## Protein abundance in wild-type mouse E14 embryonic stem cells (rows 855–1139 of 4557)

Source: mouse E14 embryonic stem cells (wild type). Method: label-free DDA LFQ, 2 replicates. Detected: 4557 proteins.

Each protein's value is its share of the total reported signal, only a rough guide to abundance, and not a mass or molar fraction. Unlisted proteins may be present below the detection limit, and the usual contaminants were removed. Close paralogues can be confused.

| gene | accession | abundance (%) | seen in |
| --- | --- | --- | --- |
| Gstm1 | P10649 | 0.016 | 2/2 |
| Gpd2 | A2AQR0 | 0.015 | 2/2 |
| Dlat | Q8BMF4 | 0.015 | 2/2 |
| Prpf6 | Q91YR7 | 0.015 | 2/2 |
| Rab1A | Q5SW88 | 0.015 | 2/2 |
| Nob1 | Q8BW10 | 0.015 | 2/2 |
| Prpsap1 | B1AT82 | 0.015 | 2/2 |
| Ppp2r1b | Q7TNP2 | 0.015 | 2/2 |
| Wdr5 | P61965 | 0.015 | 2/2 |
| Rab11a | P62492 | 0.015 | 2/2 |
| Lmna | P48678 | 0.015 | 2/2 |
| Gnai2 | P08752 | 0.015 | 2/2 |
| Enah | A0A0A6YXC8 | 0.015 | 2/2 |
| Rbm25 | B2RY56 | 0.015 | 2/2 |
| Nudcd2 | Q9CQ48 | 0.015 | 2/2 |
| Hpf1 | Q8CFE2 | 0.015 | 2/2 |
| Srpk1 | O70551 | 0.015 | 2/2 |
| Psmb4 | P99026 | 0.015 | 2/2 |
| Smarca4 | Q3TKT4 | 0.015 | 2/2 |
| Nup50 | Q9JIH2 | 0.015 | 2/2 |
| Hnrnpul2 | Q00PI9 | 0.015 | 2/2 |
| Nudt21 | Q9CQF3 | 0.015 | 2/2 |
| Nol11 | Q8BJW5 | 0.015 | 2/2 |
| Pnpt1 | Q8K1R3 | 0.015 | 2/2 |
| Dnmt3a | O88508 | 0.015 | 2/2 |
| Psmb5 | O55234 | 0.015 | 2/2 |
| Sin3a | Q60520 | 0.015 | 2/2 |
| Clic4 | Q9QYB1 | 0.015 | 2/2 |
| Ctnnbl1 | Q9CWL8 | 0.015 | 2/2 |
| Atrx | Q61687 | 0.015 | 2/2 |
| Rdx | P26043 | 0.015 | 2/2 |
| Cnot1 | Q6ZQ08 | 0.015 | 2/2 |
| Pak1ip1 | Q9DCE5 | 0.015 | 2/2 |
| Lsm12 | Q9D0R8 | 0.015 | 2/2 |
| Rap1b | Q99JI6 | 0.015 | 2/2 |
| Prdx3 | P20108 | 0.015 | 2/2 |
| Rbmxl2 | Q9DAE2 | 0.015 | 2/2 |
| Bub3 | A0A140LHA2 | 0.015 | 2/2 |
| Nherf1 | P70441 | 0.015 | 2/2 |
| Snx2 | Q9CWK8 | 0.014 | 2/2 |
| Rpa3 | Q9CQ71 | 0.014 | 2/2 |
| Actr2 | P61161 | 0.014 | 2/2 |
| Eif6 | O55135 | 0.014 | 2/2 |
| Rbm28 | Q8CGC6 | 0.014 | 2/2 |
| Fen1 | Q91Z50 | 0.014 | 2/2 |
| Smarce1 | O54941 | 0.014 | 2/2 |
| Snrpb | P27048 | 0.014 | 2/2 |
| Kif11 | Q6P9P6 | 0.014 | 2/2 |
| Bzw2 | Q91VK1 | 0.014 | 2/2 |
| Znf638 | A0A0N4SV80 | 0.014 | 2/2 |
| Eif4ebp1 | Q60876 | 0.014 | 2/2 |
| Sall4 | Q8BX22 | 0.014 | 2/2 |
| Plin3 | Q9DBG5 | 0.014 | 2/2 |
| Thumpd1 | Q99J36 | 0.014 | 2/2 |
| Ctsd | P18242 | 0.014 | 2/2 |
| Suclg1 | Q9WUM5 | 0.014 | 2/2 |
| Rcc1 | Q8VE37 | 0.014 | 2/2 |
| Pnn | O35691 | 0.014 | 2/2 |
| Hadhb | Q99JY0 | 0.014 | 2/2 |
| Gnb1 | P62874 | 0.014 | 2/2 |
| Rrp12 | Q6P5B0 | 0.014 | 2/2 |
| Arpc2 | Q9CVB6 | 0.014 | 2/2 |
| Ppat | Q8CIH9 | 0.014 | 2/2 |
| Arcn1 | Q5XJY5 | 0.014 | 2/2 |
| Hsd17b10 | Q99N15 | 0.014 | 2/2 |
| Hspa14 | Q99M31 | 0.014 | 2/2 |
| Dhfr | P00375 | 0.014 | 2/2 |
| Mak16 | Q8BGS0 | 0.014 | 2/2 |
| Ganab | Q8BHN3 | 0.013 | 2/2 |
| Myl12b | Q6ZWQ9 | 0.013 | 2/2 |
| Tp53bp1 | P70399 | 0.013 | 2/2 |
| Arglu1 | Q3UL36 | 0.013 | 2/2 |
| Anxa11 | P97384 | 0.013 | 2/2 |
| Vps35 | Q9EQH3 | 0.013 | 2/2 |
| Txndc5 | Q91W90 | 0.013 | 2/2 |
| Aatf | Q9JKX4 | 0.013 | 2/2 |
| Actbl2 | Q8BFZ3 | 0.013 | 2/2 |
| Fam169a | Q5XG69 | 0.013 | 2/2 |
| Scpep1 | Q920A5 | 0.013 | 2/2 |
| Son | H9KV00 | 0.013 | 2/2 |
| Idh2 | P54071 | 0.013 | 2/2 |
| Rpn2 | A2ACG7 | 0.013 | 2/2 |
| Naa25 | Q8BWZ3 | 0.013 | 2/2 |
| Ubap2l | Q80X50 | 0.013 | 2/2 |
| Stoml2 | Q99JB2 | 0.013 | 2/2 |
| Prkcsh | O08795 | 0.013 | 2/2 |
| Gfm1 | Q8K0D5 | 0.013 | 2/2 |
| Cyc1 | Q9D0M3 | 0.013 | 2/2 |
| Ctnnb1 | Q02248 | 0.013 | 2/2 |
| Pdha1 | P35486 | 0.013 | 2/2 |
| Atp5mg | Q9CPQ8 | 0.013 | 2/2 |
| Uba6 | Q8C7R4 | 0.013 | 2/2 |
| Cul1 | Q9WTX6 | 0.013 | 2/2 |
| Fermt2 | Q8CIB5 | 0.013 | 2/2 |
| Esf1 | Q3V1V3 | 0.013 | 2/2 |
| Nvl | Q9DBY8 | 0.013 | 2/2 |
| Uso1 | Q9Z1Z0 | 0.013 | 2/2 |
| Nup107 | Q8BH74 | 0.013 | 2/2 |
| Lta4h | P24527 | 0.013 | 2/2 |
| Cul2 | Q9D4H8 | 0.013 | 2/2 |
| Tomm34 | Q9CYG7 | 0.013 | 2/2 |
| Ube2v2 | Q9D2M8 | 0.013 | 2/2 |
| Cops3 | O88543 | 0.013 | 2/2 |
| Zpr1 | Q62384 | 0.013 | 2/2 |
| Tmed10 | Q9D1D4 | 0.013 | 2/2 |
| Baz1b | Q9Z277 | 0.012 | 2/2 |
| Ddx23 | D3Z0M9 | 0.012 | 2/2 |
| Mta2 | Q9R190 | 0.012 | 2/2 |
| Nip7 | Q9CXK8 | 0.012 | 2/2 |
| Rnh1 | Q91VI7 | 0.012 | 2/2 |
| Nol10 | Q5RJG1 | 0.012 | 2/2 |
| Basp1 | Q91XV3 | 0.012 | 2/2 |
| Zcchc8 | Q9CYA6 | 0.012 | 2/2 |
| Utp6 | Q8VCY6 | 0.012 | 2/2 |
| Cpsf6 | H3BJ30 | 0.012 | 2/2 |
| Bop1 | P97452 | 0.012 | 2/2 |
| Ccnb1 | P24860 | 0.012 | 2/2 |
| Dpysl2 | O08553 | 0.012 | 2/2 |
| Lsm5 | P62322 | 0.012 | 2/2 |
| Rbm27 | Q5SFM8 | 0.012 | 2/2 |
| Coro1c | Q9WUM4 | 0.012 | 2/2 |
| Snrpb2 | Q9CQI7 | 0.012 | 2/2 |
| Rnps1 | Q99M28 | 0.012 | 2/2 |
| Nup205 | B9EJ54 | 0.012 | 2/2 |
| Eef1e1 | Q9D1M4 | 0.012 | 2/2 |
| Hnrnpdl | D3YTQ3 | 0.012 | 2/2 |
| Atp6v1a | P50516 | 0.012 | 2/2 |
| Trim25 | Q61510 | 0.012 | 2/2 |
| Fabp3 | P11404 | 0.012 | 2/2 |
| Snx5 | Q9D8U8 | 0.012 | 2/2 |
| Bsg | K3W4Q8 | 0.012 | 2/2 |
| Tbcb | Q9D1E6 | 0.012 | 2/2 |
| Epb41l2 | Q80UE5 | 0.012 | 2/2 |
| Pgls | Q9CQ60 | 0.012 | 2/2 |
| Usp15 | Q8R5H1 | 0.012 | 2/2 |
| Ranbp3 | A0A3B2WCL5 | 0.012 | 2/2 |
| Ccar1 | Q8CH18 | 0.012 | 2/2 |
| Utp15 | Q8C7V3 | 0.012 | 2/2 |
| Polr2b | Q8CFI7 | 0.012 | 2/2 |
| Txndc12 | Q9CQU0 | 0.012 | 2/2 |
| Gfpt2 | Q9Z2Z9 | 0.012 | 2/2 |
| Ctbp2 | P56546 | 0.012 | 2/2 |
| Anp32b | Q9EST5 | 0.012 | 2/2 |
| Ncapg | E9PWG6 | 0.012 | 2/2 |
| Ppa2 | Q91VM9 | 0.012 | 2/2 |
| Dnajc2 | P54103 | 0.012 | 2/2 |
| Nit2 | Q9JHW2 | 0.012 | 2/2 |
| Cgn | P59242 | 0.012 | 2/2 |
| Uggt1 | Q6P5E4 | 0.012 | 2/2 |
| Dimt1 | Q9D0D4 | 0.012 | 2/2 |
| Lbr | Q3U9G9 | 0.012 | 2/2 |
| Rfc2 | Q9WUK4 | 0.012 | 2/2 |
| Nle1 | Q8VEJ4 | 0.012 | 2/2 |
| Smap | Q9R0P4 | 0.012 | 2/2 |
| Kif2c | Q922S8 | 0.012 | 2/2 |
| Polr2e | Q80UW8 | 0.012 | 2/2 |
| Exosc10 | P56960 | 0.012 | 2/2 |
| Emg1 | O35130 | 0.011 | 2/2 |
| Vbp1 | P61759 | 0.011 | 2/2 |
| Noc3l | Q8VI84 | 0.011 | 2/2 |
| Suz12 | Q80U70 | 0.011 | 2/2 |
| Tomm22 | Q9CPQ3 | 0.011 | 2/2 |
| Edc4 | A0A0R4J1Q0 | 0.011 | 2/2 |
| Rbm14 | Q8C2Q3 | 0.011 | 2/2 |
| Pds5b | F8WHU5 | 0.011 | 2/2 |
| Dync1li1 | Q8R1Q8 | 0.011 | 2/2 |
| Ubqln1 | Q8R317 | 0.011 | 2/2 |
| Psmd14 | O35593 | 0.011 | 2/2 |
| Ahctf1 | Q8CJF7 | 0.011 | 2/2 |
| Clns1a | Q923F1 | 0.011 | 2/2 |
| Spag7 | Q7TNE3 | 0.011 | 2/2 |
| Slc25a3 | Q8VEM8 | 0.011 | 2/2 |
| Dazap1 | Q3UGB5 | 0.011 | 2/2 |
| Vps4b | P46467 | 0.011 | 2/2 |
| Otud4 | A0A0R4J260 | 0.011 | 2/2 |
| Tpx2 | A2APB8 | 0.011 | 2/2 |
| Lman1 | Q9D0F3 | 0.011 | 2/2 |
| Dnttip2 | Q8R2M2 | 0.011 | 2/2 |
| Napa | Q9DB05 | 0.011 | 2/2 |
| Wdr75 | Q3U821 | 0.011 | 2/2 |
| Qdpr | A0A0G2JGJ1 | 0.011 | 2/2 |
| Sf3b5 | Q923D4 | 0.011 | 2/2 |
| Plrg1 | Q922V4 | 0.011 | 2/2 |
| Larp7 | Q05CL8 | 0.011 | 2/2 |
| Twf2 | Q9Z0P5 | 0.011 | 2/2 |
| Mtatp8 | P03930 | 0.011 | 2/2 |
| Eif2b3 | B1AUN2 | 0.011 | 2/2 |
| Fam50a | Q9WV03 | 0.011 | 2/2 |
| Txnrd1 | Q9JMH6 | 0.011 | 2/2 |
| Trnt1 | Q8K1J6 | 0.011 | 2/2 |
| Hsd17b4 | P51660 | 0.011 | 2/2 |
| Larp4 | G3X9Q6 | 0.011 | 2/2 |
| Bccip | Q9CWI3 | 0.011 | 2/2 |
| Pfdn6 | Q03958 | 0.011 | 2/2 |
| Uqcrfs1 | Q9CR68 | 0.011 | 2/2 |
| Ube2c | Q9D1C1 | 0.011 | 2/2 |
| Serpinb6 | Q60854 | 0.011 | 2/2 |
| Dhx36 | Q8VHK9 | 0.011 | 2/2 |
| Clic1 | Q9Z1Q5 | 0.011 | 2/2 |
| Eed | Q921E6 | 0.011 | 2/2 |
| Pym1 | Q8CHP5 | 0.011 | 2/2 |
| Vapb | Q8BH80 | 0.011 | 2/2 |
| Ctcf | Q61164 | 0.011 | 2/2 |
| Sgta | Q8BJU0 | 0.011 | 2/2 |
| Ppp5c | Q60676 | 0.011 | 2/2 |
| Map2k1 | P31938 | 0.011 | 2/2 |
| Rab6a | P35279 | 0.011 | 2/2 |
| Cisd1 | Q91WS0 | 0.011 | 2/2 |
| Rbm17 | Q8JZX4 | 0.011 | 2/2 |
| Gtf2e2 | Q9D902 | 0.011 | 2/2 |
| Xpnpep1 | Q3UE92 | 0.011 | 2/2 |
| Nup214 | Q80U93 | 0.01 | 2/2 |
| Ppp1r2 | Q9DCL8 | 0.01 | 2/2 |
| Raly | A2AU61 | 0.01 | 2/2 |
| Polr2a | A0A0R4J0V5 | 0.01 | 2/2 |
| Ddx47 | Q9CWX9 | 0.01 | 2/2 |
| Rrp9 | Q91WM3 | 0.01 | 2/2 |
| Krr1 | Q8BGA5 | 0.01 | 2/2 |
| Mbd3 | D3YTR5 | 0.01 | 2/2 |
| Arhgdib | Q61599 | 0.01 | 2/2 |
| Timm13 | P62075 | 0.01 | 2/2 |
| Atp5pb | Q9CQQ7 | 0.01 | 2/2 |
| Grb2 | B1AT92 | 0.01 | 2/2 |
| Rfc3 | Q8R323 | 0.01 | 2/2 |
| Mllt4 | E9Q852 | 0.01 | 2/2 |
| Peg10 | E9Q3F7 | 0.01 | 2/2 |
| Dppa5a | Q9CQS7 | 0.01 | 2/2 |
| Tacc2 | A0A140LIQ1 | 0.01 | 2/2 |
| Nedd8 | P29595 | 0.01 | 2/2 |
| Acaca | Q5SWU9 | 0.01 | 2/2 |
| Cluh | Z4YLI8 | 0.01 | 2/2 |
| Eif2b1 | Q99LC8 | 0.01 | 2/2 |
| Oxsr1 | Q6P9R2 | 0.01 | 2/2 |
| Rbm34 | Q8C5L7 | 0.01 | 2/2 |
| Senp3 | Q9EP97 | 0.01 | 2/2 |
| Timm8a1 | Q9WVA2 | 0.01 | 2/2 |
| Prpf4 | Q9DAW6 | 0.01 | 2/2 |
| Bola2 | Q8BGS2 | 0.01 | 2/2 |
| Srp54 | P14576 | 0.01 | 2/2 |
| Ubr4 | A2AN08 | 0.01 | 2/2 |
| Swap70 | Q6A028 | 0.01 | 2/2 |
| Aldh7a1 | Q9DBF1 | 0.01 | 2/2 |
| Ddx17 | Q3U741 | 0.01 | 2/2 |
| Cmpk1 | Q9DBP5 | 0.0099 | 2/2 |
| Rrs1 | Q9CYH6 | 0.0099 | 2/2 |
| Tdh | Q8K3F7 | 0.0099 | 2/2 |
| Clint1 | Q5SUH7 | 0.0099 | 2/2 |
| Rbpj | E9Q7W0 | 0.0099 | 2/2 |
| Psmb3 | Q9R1P1 | 0.0099 | 2/2 |
| Ankrd17 | E9Q804 | 0.0099 | 2/2 |
| Arpc1b | Q91Z25 | 0.0099 | 2/2 |
| Cherp | G5E8I8 | 0.0099 | 2/2 |
| Smarcd1 | Q61466 | 0.0098 | 2/2 |
| Hmox2 | O70252 | 0.0098 | 2/2 |
| Ndufab1 | F6ZFT1 | 0.0098 | 2/2 |
| S100a11 | P50543 | 0.0098 | 2/2 |
| Vrk1 | A0A1Y7VMH3 | 0.0098 | 2/2 |
| Dcps | Q9DAR7 | 0.0098 | 2/2 |
| Smndc1 | Q8BGT7 | 0.0097 | 2/2 |
| Atp5f1d | Q9D3D9 | 0.0097 | 2/2 |
| Gnpda1 | O88958 | 0.0097 | 2/2 |
| Vps29 | D3Z645 | 0.0096 | 2/2 |
| Tpd52 | Q62393 | 0.0096 | 2/2 |
| Wdhd1 | A0A0R4J1F8 | 0.0096 | 2/2 |
| Srsf11 | Q3UIX4 | 0.0096 | 2/2 |
| Chchd3 | Q9CRB9 | 0.0096 | 2/2 |
| Sf3a2 | G3UVU2 | 0.0096 | 2/2 |
| Diap1 | E9PXV7 | 0.0096 | 2/2 |
| Anxa3 | O35639 | 0.0096 | 2/2 |
| Sdhb | Q9CQA3 | 0.0096 | 2/2 |
| Sltm | Q8CH25 | 0.0096 | 2/2 |
| Nudcd3 | Q8R1N4 | 0.0096 | 2/2 |
| Pus7l | Q8CE46 | 0.0096 | 1/2 |
| Slc16a3 | P57787 | 0.0096 | 2/2 |
| Cdk11b | P24788 | 0.0095 | 2/2 |
| Tfam | P40630 | 0.0095 | 2/2 |
| Chmp4b | Q9D8B3 | 0.0094 | 2/2 |
| Clpx | Q9JHS4 | 0.0094 | 2/2 |
| Spr | Q91XH5 | 0.0094 | 2/2 |
| Ubr7 | Q8BU04 | 0.0094 | 2/2 |
| Chd1 | P40201 | 0.0094 | 2/2 |
| Mov10 | D3Z3E8 | 0.0093 | 2/2 |
| Usp39 | Q3TIX9 | 0.0093 | 2/2 |
| Poldip3 | Q8BG81 | 0.0093 | 2/2 |
| Sart3 | Q9JLI8 | 0.0093 | 2/2 |